# Zea mays LOC103651256 (Plasminogen activator inhibitor 1 RNA-binding protein) [B6T8U0]

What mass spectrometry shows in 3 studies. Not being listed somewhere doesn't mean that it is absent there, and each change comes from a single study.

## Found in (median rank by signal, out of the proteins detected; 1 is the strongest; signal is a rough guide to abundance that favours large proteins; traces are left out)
leaf (Zea mays with Bipolaris maydis) [#290 of 680 (1 study)]
leaf [#750 of 1700 (1 study)]
root [#1500 of 5200 (1 study)]